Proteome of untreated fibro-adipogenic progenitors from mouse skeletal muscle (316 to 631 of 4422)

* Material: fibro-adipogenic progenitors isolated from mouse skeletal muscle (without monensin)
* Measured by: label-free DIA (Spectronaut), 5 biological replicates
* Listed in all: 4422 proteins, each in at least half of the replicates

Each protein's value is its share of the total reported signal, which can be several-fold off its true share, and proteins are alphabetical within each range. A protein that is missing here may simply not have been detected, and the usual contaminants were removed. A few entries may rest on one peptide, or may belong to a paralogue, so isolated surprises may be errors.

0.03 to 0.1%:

| Symbol | Protein id | Name |
| --- | --- | --- |
| Acat1 | Q8QZT1 | Acetyl-CoA acetyltransferase, mitochondrial |
| Acat2 | Q8CAY6 | Acetyl-CoA acetyltransferase, cytosolic |
| Acly | Q91V92 | ATP-citrate synthase |
| Aco1 | P28271 | Cytoplasmic aconitate hydratase |
| Aco2 | Q99KI0 | Aconitate hydratase, mitochondrial |
| Ahcy | P50247 | Adenosylhomocysteinase |
| Ak2 | Q9WTP6 | Adenylate kinase 2, mitochondrial |
| Aldh2 | P47738 | Aldehyde dehydrogenase, mitochondrial |
| Anp32b | Q9EST5 | Acidic leucine-rich nuclear phosphoprotein 32 family member B |
| Anpep | P97449 | Aminopeptidase N |
| Ap2m1 | P84091 | AP-2 complex subunit mu |
| Arcn1 | Q5XJY5 | Coatomer subunit delta |
| Arf4 | P61750 | ADP-ribosylation factor 4 |
| Arpc1b | Q9WV32 | Actin-related protein 2/3 complex subunit 1B |
| Arpc3 | Q9JM76 | Actin-related protein 2/3 complex subunit 3 |
| Arpc5 | Q9CPW4 | Actin-related protein 2/3 complex subunit 5 |
| Atic | Q9CWJ9 | Bifunctional purine biosynthesis protein ATIC |
| Atp1b3 | P97370 | Sodium/potassium-transporting ATPase subunit beta-3 |
| Atp5f1c | Q91VR2 | ATP synthase F(1) complex subunit gamma, mitochondrial |
| Atp5f1d | Q9D3D9 | ATP synthase F(1) complex subunit delta, mitochondrial |
| Atp5mf | P56135 | ATP synthase F(0) complex subunit f, mitochondrial |
| Atp5mg | Q9CPQ8 | ATP synthase F(0) complex subunit g, mitochondrial |
| Atp5pd | Q9DCX2 | ATP synthase peripheral stalk subunit d, mitochondrial |
| Atp6v0d1 | P51863 | V-type proton ATPase subunit d 1 |
| Atp6v1b2 | P62814 | V-type proton ATPase subunit B, brain isoform |
| Atp6v1g1 | Q9CR51 | V-type proton ATPase subunit G 1 |
| Bag3 | Q9JLV1 | BAG family molecular chaperone regulator 3 |
| Banf1 | O54962 | Barrier-to-autointegration factor |
| Bax | Q07813 | Apoptosis regulator BAX |
| Bcat1 | P24288 | Branched-chain-amino-acid aminotransferase, cytosolic |
| Cand1 | Q6ZQ38 | Cullin-associated NEDD8-dissociated protein 1 |
| Capn2 | O08529 | Calpain-2 catalytic subunit |
| Caprin1 | Q60865 | Caprin-1 |
| Capza1 | P47753 | F-actin-capping protein subunit alpha-1 |
| Capza2 | P47754 | F-actin-capping protein subunit alpha-2 |
| Capzb | P47757 | F-actin-capping protein subunit beta |
| Ccn1 | P18406 | CCN family member 1 |
| Cct2 | P80314 | T-complex protein 1 subunit beta |
| Cct4 | P80315 | T-complex protein 1 subunit delta |
| Cct5 | P80316 | T-complex protein 1 subunit epsilon |
| Cct7 | P80313 | T-complex protein 1 subunit eta |
| Cd44 | P15379 | CD44 antigen |
| Cdc42 | P60766 | Cell division control protein 42 homolog |
| Cers6 | Q8C172 | Ceramide synthase 6 |
| Chmp4b | Q9D8B3 | Charged multivesicular body protein 4b |
| Clta | O08585 | Clathrin light chain A |
| Cnn2 | Q08093 | Calponin-2 |
| Cnn3 | Q9DAW9 | Calponin-3 |
| Cnpy2 | Q9QXT0 | Protein canopy homolog 2 |
| Cnpy3 | Q9DAU1 | Protein canopy homolog 3 |
| Col5a1 | O88207 | Collagen alpha-1(V) chain |
| Colec12 | Q8K4Q8 | Collectin-12 |
| Colgalt1 | Q8K297 | Procollagen galactosyltransferase 1 |
| Copb1 | Q9JIF7 | Coatomer subunit beta |
| Copb2 | O55029 | Coatomer subunit beta' |
| Coro1c | Q9WUM4 | Coronin-1C |
| Cox5a | P12787 | Cytochrome c oxidase subunit 5A, mitochondrial |
| Cox6b1 | P56391 | Cytochrome c oxidase subunit 6B1 |
| Cox6c | Q9CPQ1 | Cytochrome c oxidase subunit 6C |
| Crip1 | P63254 | Cysteine-rich protein 1 |
| Csrp1 | P97315 | Cysteine and glycine-rich protein 1 |
| Ctsb | P10605 | Cathepsin B |
| Cttn | Q60598 | Src substrate cortactin |
| Cttnbp2nl | Q99LJ0 | CTTNBP2 N-terminal-like protein |
| Cyb5a | P56395 | Cytochrome b5 |
| Cycs | P62897 | Cytochrome c, somatic |
| Dcps | Q9DAR7 | m7GpppX diphosphatase |
| Dctn2 | Q99KJ8 | Dynactin subunit 2 |
| Ddah1 | Q9CWS0 | N(G),N(G)-dimethylarginine dimethylaminohydrolase 1 |
| Ddost | O54734 | Dolichyl-diphosphooligosaccharide--protein glycosyltransferase 48 kDa subunit |
| Ddx47 | Q9CWX9 | Probable ATP-dependent RNA helicase DDX47 |
| Ddx5 | Q61656 | Probable ATP-dependent RNA helicase DDX5 |
| Des | P31001 | Desmin |
| Dnaja2 | Q9QYJ0 | DnaJ homolog subfamily A member 2 |
| Dnajc3 | Q91YW3 | DnaJ homolog subfamily C member 3 |
| Dnpep | Q9Z2W0 | Aspartyl aminopeptidase |
| Dnttip2 | Q8R2M2 | Deoxynucleotidyltransferase terminal-interacting protein 2 |
| Dpysl3 | Q62188 | Dihydropyrimidinase-related protein 3 |
| Dync1h1 | Q9JHU4 | Cytoplasmic dynein 1 heavy chain 1 |
| Dync1i2 | O88487 | Cytoplasmic dynein 1 intermediate chain 2 |
| Dync1li1 | Q8R1Q8 | Cytoplasmic dynein 1 light intermediate chain 1 |
| Eea1 | Q8BL66 | Early endosome antigen 1 |
| Eef1a2 | P62631 | Elongation factor 1-alpha 2 |
| Ehd1 | Q9WVK4 | EH domain-containing protein 1 |
| Eif2s2 | Q99L45 | Eukaryotic translation initiation factor 2 subunit 2 |
| Eif3c | Q8R1B4 | Eukaryotic translation initiation factor 3 subunit C |
| Eif3g | Q9Z1D1 | Eukaryotic translation initiation factor 3 subunit G |
| Eif3h | Q91WK2 | Eukaryotic translation initiation factor 3 subunit H |
| Eif4a1 | P60843 | Eukaryotic initiation factor 4A-I |
| Eif4b | Q8BGD9 | Eukaryotic translation initiation factor 4B |
| Eif4ebp1 | Q60876 | Eukaryotic translation initiation factor 4E-binding protein 1 |
| Eif4g1 | Q6NZJ6 | Eukaryotic translation initiation factor 4 gamma 1 |
| Emb | P21995 | Embigin |
| Enpep | P16406 | Glutamyl aminopeptidase |
| Epb41l2 | O70318 | Band 4.1-like protein 2 |
| Ephx1 | Q9D379 | Epoxide hydrolase 1 |
| Erp44 | Q9D1Q6 | Endoplasmic reticulum resident protein 44 |
| Etf1 | Q8BWY3 | Eukaryotic peptide chain release factor subunit 1 |
| Etfa | Q99LC5 | Electron transfer flavoprotein subunit alpha, mitochondrial |
| Ewsr1 | Q61545 | RNA-binding protein EWS |
| F3 | P20352 | Tissue factor |
| Fabp5 | Q05816 | Fatty acid-binding protein 5 |
| Fau | P62862 | Ubiquitin-like FUBI-ribosomal protein eS30 fusion protein |
| Fbn1 | Q61554 | Fibrillin-1 |
| Fhl2 | O70433 | Four and a half LIM domains protein 2 |
| Fkbp4 | P30416 | Peptidyl-prolyl cis-trans isomerase FKBP4 |
| Fkbp7 | O54998 | Peptidyl-prolyl cis-trans isomerase FKBP7 |
| Fscn1 | Q61553 | Fascin |
| Fus | P56959 | RNA-binding protein FUS |
| G3bp1 | P97855 | Ras GTPase-activating protein-binding protein 1 |
| Ganab | Q8BHN3 | Neutral alpha-glucosidase AB |
| Gars1 | Q9CZD3 | Glycine--tRNA ligase |
| Gas6 | Q61592 | Growth arrest-specific protein 6 |
| Glo1 | Q9CPU0 | Lactoylglutathione lyase |
| Glrx3 | Q9CQM9 | Glutaredoxin-3 |
| Glud1 | P26443 | Glutamate dehydrogenase 1, mitochondrial |
| Gnai2 | P08752 | Guanine nucleotide-binding protein G(i) subunit alpha-2 |
| Gnb1 | P62874 | Guanine nucleotide-binding protein G(I)/G(S)/G(T) subunit beta-1 |
| Gng12 | Q9DAS9 | Guanine nucleotide-binding protein G(I)/G(S)/G(O) subunit gamma-12 |
| Gns | Q8BFR4 | N-acetylglucosamine-6-sulfatase |
| Got2 | P05202 | Aspartate aminotransferase, mitochondrial |
| Grn | P28798 | Progranulin |
| Gstm1 | P10649 | Glutathione S-transferase Mu 1 |
| Gstp1 | P19157 | Glutathione S-transferase P 1 |
| H1-0 | P10922 | Histone H1.0 |
| H1-1 | P43275 | Histone H1.1 |
| H1-2 | P15864 | Histone H1.2 |
| H1-4 | P43274 | Histone H1.4 |
| H2ac25/Hist1h2af/H2ac12/… | Q8BFU2 | Histone H2A type 3 |
| H6pd | Q8CFX1 | GDH/6PGL endoplasmic bifunctional protein |
| Hadha | Q8BMS1 | Trifunctional enzyme subunit alpha, mitochondrial |
| Hadhb | Q99JY0 | Trifunctional enzyme subunit beta, mitochondrial |
| Hdgf | P51859 | Hepatoma-derived growth factor |
| Hdlbp | Q8VDJ3 | Vigilin |
| Hmga2 | P52927 | High mobility group protein HMGI-C |
| Hmgb1 | P63158 | High mobility group protein B1 |
| Hmgcs1 | Q8JZK9 | Hydroxymethylglutaryl-CoA synthase, cytoplasmic |
| Hmox1 | P14901 | Heme oxygenase 1 |
| Hnrnpl | Q8R081 | Heterogeneous nuclear ribonucleoprotein L |
| Hnrnpul2 | Q00PI9 | Heterogeneous nuclear ribonucleoprotein U-like protein 2 |
| Hprt1 | P00493 | Hypoxanthine-guanine phosphoribosyltransferase |
| Hspa1l | P16627 | Heat shock 70 kDa protein 1-like |
| Hspa2 | P17156 | Heat shock-related 70 kDa protein 2 |
| Hspa4 | Q61316 | Heat shock 70 kDa protein 4 |
| Hyou1 | Q9JKR6 | Hypoxia up-regulated protein 1 |
| Idh3a | Q9D6R2 | Isocitrate dehydrogenase [NAD] subunit alpha, mitochondrial |
| Idi1 | P58044 | Isopentenyl-diphosphate Delta-isomerase 1 |
| Ifitm2 | Q99J93 | Interferon-induced transmembrane protein 2 |
| Ikbip | Q9DBZ1 | Inhibitor of nuclear factor kappa-B kinase-interacting protein |
| Il1rn | P25085 | Interleukin-1 receptor antagonist protein |
| Il6st | Q00560 | Interleukin-6 receptor subunit beta |
| Immt | Q8CAQ8 | MICOS complex subunit Mic60 |
| Iqgap1 | Q9JKF1 | Ras GTPase-activating-like protein IQGAP1 |
| Itga5 | P11688 | Integrin alpha-5 |
| Khdrbs1 | Q60749 | KH domain-containing, RNA-binding, signal transduction-associated protein 1 |
| Khsrp | Q3U0V1 | Far upstream element-binding protein 2 |
| Kpnb1 | P70168 | Importin subunit beta-1 |
| Lamtor1 | Q9CQ22 | Ragulator complex protein LAMTOR1 |
| Lap3 | Q9CPY7 | Cytosol aminopeptidase |
| Lgals3bp | Q07797 | Galectin-3-binding protein |
| Lima1 | Q9ERG0 | LIM domain and actin-binding protein 1 |
| Lman2 | Q9DBH5 | Vesicular integral-membrane protein VIP36 |
| Lmnb1 | P14733 | Lamin-B1 |
| Lrrc59 | Q922Q8 | Leucine-rich repeat-containing protein 59 |
| Ly6a | P05533 | Lymphocyte antigen 6A-2/6E-1 |
| Manf | Q9CXI5 | Mesencephalic astrocyte-derived neurotrophic factor |
| Maoa | Q64133 | Amine oxidase [flavin-containing] A |
| Mapk1 | P63085 | Mitogen-activated protein kinase 1 |
| Mat2a | Q3THS6 | S-adenosylmethionine synthase isoform type-2 |
| Mfge8 | P21956 | Lactadherin |
| Mgst1 | Q91VS7 | Microsomal glutathione S-transferase 1 |
| Mocs3 | A2BDX3 | Adenylyltransferase and sulfurtransferase MOCS3 |
| Mrc2 | Q64449 | C-type mannose receptor 2 |
| Mybbp1a | Q7TPV4 | Myb-binding protein 1A |
| Myof | Q69ZN7 | Myoferlin |
| Napa | Q9DB05 | Alpha-soluble NSF attachment protein |
| Nars1 | Q8BP47 | Asparagine--tRNA ligase, cytoplasmic |
| Ndufa4 | Q62425 | Cytochrome c oxidase subunit NDUFA4 |
| Ndufa8 | Q9DCJ5 | NADH dehydrogenase [ubiquinone] 1 alpha subcomplex subunit 8 |
| Nedd4 | P46935 | E3 ubiquitin-protein ligase NEDD4 |
| Nedd8 | P29595 | Ubiquitin-like protein NEDD8 |
| Niban1 | Q3UW53 | Protein Niban 1 |
| Niban2 | Q8R1F1 | Protein Niban 2 |
| Nme1 | P15532 | Nucleoside diphosphate kinase A |
| Nqo1 | Q64669 | NAD(P)H dehydrogenase [quinone] 1 |
| Nucb1 | Q02819 | Nucleobindin-1 |
| Nudc | O35685 | Nuclear migration protein nudC |
| Ostc | Q78XF5 | Oligosaccharyltransferase complex subunit OSTC |
| Pa2g4 | P50580 | Proliferation-associated protein 2G4 |
| Pafah1b2 | Q61206 | Platelet-activating factor acetylhydrolase IB subunit alpha2 |
| Pcbp2 | Q61990 | Poly(rC)-binding protein 2 |
| Pcolce | Q61398 | Procollagen C-endopeptidase enhancer 1 |
| Pdgfra | P26618 | Platelet-derived growth factor receptor alpha |
| Pdhb | Q9D051 | Pyruvate dehydrogenase E1 component subunit beta, mitochondrial |
| Pdia5 | Q921X9 | Protein disulfide-isomerase A5 |
| Pfkl | P12382 | ATP-dependent 6-phosphofructokinase, liver type |
| Pgls | Q9CQ60 | 6-phosphogluconolactonase |
| Pgm1 | Q9D0F9 | Phosphoglucomutase-1 |
| Pgrmc1 | O55022 | Membrane-associated progesterone receptor component 1 |
| Phb2 | O35129 | Prohibitin-2 |
| Pld3 | O35405 | 5'-3' exonuclease PLD3 |
| Plod1 | Q9R0E2 | Procollagen-lysine,2-oxoglutarate 5-dioxygenase 1 |
| Plod2 | Q9R0B9 | Procollagen-lysine,2-oxoglutarate 5-dioxygenase 2 |
| Plod3 | Q9R0E1 | Multifunctional procollagen lysine hydroxylase and glycosyltransferase LH3 |
| Pls3 | Q99K51 | Plastin-3 |
| Pnp | P23492 | Purine nucleoside phosphorylase |
| Por | P37040 | NADPH--cytochrome P450 reductase |
| Postn | Q62009 | Periostin |
| Ppa1 | Q9D819 | Inorganic pyrophosphatase |
| Ppp2r1a | Q76MZ3 | Serine/threonine-protein phosphatase 2A 65 kDa regulatory subunit A alpha isoform |
| Ppp4r4 | Q8C0Y0 | Serine/threonine-protein phosphatase 4 regulatory subunit 4 |
| Prkar1a | Q9DBC7 | cAMP-dependent protein kinase type I-alpha regulatory subunit |
| Prnp | P04925 | Major prion protein |
| Prpf38a | Q4FK66 | Pre-mRNA-splicing factor 38A |
| Psma1 | Q9R1P4 | Proteasome subunit alpha type-1 |
| Psma2 | P49722 | Proteasome subunit alpha type-2 |
| Psma3 | O70435 | Proteasome subunit alpha type-3 |
| Psma5 | Q9Z2U1 | Proteasome subunit alpha type-5 |
| Psma6 | Q9QUM9 | Proteasome subunit alpha type-6 |
| Psmb1 | O09061 | Proteasome subunit beta type-1 |
| Psmb5 | O55234 | Proteasome subunit beta type-5 |
| Psmb6 | Q60692 | Proteasome subunit beta type-6 |
| Psmb7 | P70195 | Proteasome subunit beta type-7 |
| Psmc1 | P62192 | 26S proteasome regulatory subunit 4 |
| Psmc2 | P46471 | 26S proteasome regulatory subunit 7 |
| Psmc3 | O88685 | 26S proteasome regulatory subunit 6A |
| Psmc5 | P62196 | 26S proteasome regulatory subunit 8 |
| Psmd1 | Q3TXS7 | 26S proteasome non-ATPase regulatory subunit 1 |
| Psmd11 | Q8BG32 | 26S proteasome non-ATPase regulatory subunit 11 |
| Psmd14 | O35593 | 26S proteasome non-ATPase regulatory subunit 14 |
| Psmd4 | O35226 | 26S proteasome non-ATPase regulatory subunit 4 |
| Ptbp1 | P17225 | Polypyrimidine tract-binding protein 1 |
| Pzp | Q61838 | Pregnancy zone protein |
| Rab18 | P35293 | Ras-related protein Rab-18 |
| Rab5c | P35278 | Ras-related protein Rab-5C |
| Rac1 | P63001 | Ras-related C3 botulinum toxin substrate 1 |
| Rad23b | P54728 | UV excision repair protein RAD23 homolog B |
| Raly | Q64012 | RNA-binding protein Raly |
| Rap1b | Q99JI6 | Ras-related protein Rap-1b |
| Rars1 | Q9D0I9 | Arginine--tRNA ligase, cytoplasmic |
| Rhoa | Q9QUI0 | Transforming protein RhoA |
| Rnh1 | Q91VI7 | Ribonuclease inhibitor |
| Rpl18a | P62717 | Large ribosomal subunit protein eL20 |
| Rpl29 | P47915 | Large ribosomal subunit protein eL29 |
| Rpl30 | P62889 | Large ribosomal subunit protein eL30 |
| Rpl32 | P62911 | Large ribosomal subunit protein eL32 |
| Rpl34 | Q9D1R9 | Large ribosomal subunit protein eL34 |
| Rpl36 | P47964 | Large ribosomal subunit protein eL36 |
| Rpl36a | P83882 | Large ribosomal subunit protein eL42 |
| Rpl39 | P62892 | Large ribosomal subunit protein eL39 |
| Rpn2 | Q9DBG6 | Dolichyl-diphosphooligosaccharide--protein glycosyltransferase subunit 2 |
| Rprd1b | Q9CSU0 | Regulation of nuclear pre-mRNA domain-containing protein 1B |
| Rps15 | P62843 | Small ribosomal subunit protein uS19 |
| Rps24 | P62849 | Small ribosomal subunit protein eS24 |
| Ruvbl1 | P60122 | RuvB-like 1 |
| S100a13 | P97352 | Protein S100-A13 |
| Sars1 | P26638 | Serine--tRNA ligase, cytoplasmic |
| Scp2 | P32020 | Sterol carrier protein 2 |
| Sdcbp | O08992 | Syntenin-1 |
| Sec22b | O08547 | Vesicle-trafficking protein SEC22b |
| Sec23a | Q01405 | Protein transport protein Sec23A |
| Sec31a | Q3UPL0 | Protein transport protein Sec31A |
| Septin11 | Q8C1B7 | Septin-11 |
| Septin2 | P42208 | Septin-2 |
| Septin9 | Q80UG5 | Septin-9 |
| Serbp1 | Q9CY58 | SERPINE1 mRNA-binding protein 1 |
| Serpinb2 | P12388 | Plasminogen activator inhibitor 2, macrophage |
| Set | Q9EQU5 | Protein SET |
| Sfpq | Q8VIJ6 | Splicing factor, proline- and glutamine-rich |
| Skp1 | Q9WTX5 | S-phase kinase-associated protein 1 |
| Slc3a2 | P10852 | Amino acid transporter heavy chain SLC3A2 |
| Snu13 | Q9D0T1 | NHP2-like protein 1 |
| Snx12 | O70493 | Sorting nexin-12 |
| Snx2 | Q9CWK8 | Sorting nexin-2 |
| Snx6 | Q6P8X1 | Sorting nexin-6 |
| Snx9 | Q91VH2 | Sorting nexin-9 |
| Sptbn1 | Q62261 | Spectrin beta chain, non-erythrocytic 1 |
| Sri | Q6P069 | Sorcin |
| Srm | Q64674 | Spermidine synthase |
| Srsf2 | Q62093 | Serine/arginine-rich splicing factor 2 |
| Srsf3 | P84104 | Serine/arginine-rich splicing factor 3 |
| Stom | P54116 | Stomatin |
| Stx12 | Q9ER00 | Syntaxin-12 |
| Sugt1 | Q9CX34 | Protein SGT1 homolog |
| Supt6h | Q62383 | Transcription elongation factor SPT6 |
| Syncrip | Q7TMK9 | Heterogeneous nuclear ribonucleoprotein Q |
| Taldo1 | Q93092 | Transaldolase |
| Tardbp | Q921F2 | TAR DNA-binding protein 43 |
| Tbc1d2b | Q3U0J8 | TBC1 domain family member 2B |
| Tbca | P48428 | Tubulin-specific chaperone A |
| Tcp1 | P11983 | T-complex protein 1 subunit alpha |
| Tecr | Q9CY27 | Very-long-chain enoyl-CoA reductase |
| Tmed9 | Q99KF1 | Transmembrane emp24 domain-containing protein 9 |
| Tpp2 | Q64514 | Tripeptidyl-peptidase 2 |
| Tpr | F6ZDS4 | Nucleoprotein TPR |
| Trim28 | Q62318 | Transcription intermediary factor 1-beta |
| Tspan6 | O70401 | Tetraspanin-6 |
| Ttn | A2ASS6 | Titin |
| Tubb4b | P68372 | Tubulin beta-4B chain |
| Tubb6 | Q922F4 | Tubulin beta-6 chain |
| Twf1 | Q91YR1 | Twinfilin-1 |
| Txndc12 | Q9CQU0 | Thioredoxin domain-containing protein 12 |
| Txndc17 | Q9CQM5 | Thioredoxin domain-containing protein 17 |
| Txnl1 | Q8CDN6 | Thioredoxin-like protein 1 |
| U2af2 | P26369 | Splicing factor U2AF 65 kDa subunit |
| U2surp | Q6NV83 | U2 snRNP-associated SURP motif-containing protein |
| Uap1l1 | Q3TW96 | UDP-N-acetylhexosamine pyrophosphorylase-like protein 1 |
| Ugp2 | Q91ZJ5 | UTP--glucose-1-phosphate uridylyltransferase |
| Usp5 | P56399 | Ubiquitin carboxyl-terminal hydrolase 5 |
| Vapa | Q9WV55 | Vesicle-associated membrane protein-associated protein A |
| Vapb | Q9QY76 | Vesicle-associated membrane protein-associated protein B |
| Vars1 | Q9Z1Q9 | Valine--tRNA ligase |
| Vps35 | Q9EQH3 | Vacuolar protein sorting-associated protein 35 |
| Ybx1 | P62960 | Y-box-binding protein 1 |
| Ywhah | P68510 | 14-3-3 protein eta |
| Ywhaq | P68254 | 14-3-3 protein theta |